# Gpr18 (N-arachidonyl glycine receptor), Mus musculus

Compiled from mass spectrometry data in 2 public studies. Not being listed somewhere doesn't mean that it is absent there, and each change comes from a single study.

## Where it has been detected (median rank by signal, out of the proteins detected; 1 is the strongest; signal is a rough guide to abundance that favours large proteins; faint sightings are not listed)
  natural killer cells: rank 2800 of 4600 (1 study)

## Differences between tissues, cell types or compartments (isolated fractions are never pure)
  Mus musculus T-cell blasts; TIS vs parental cell lysate: quantified only in CD8 TIS (n=3)
  Mus musculus T-cell blasts; exosomes vs parental cell lysate: quantified only in CD8 exosomes (n=3)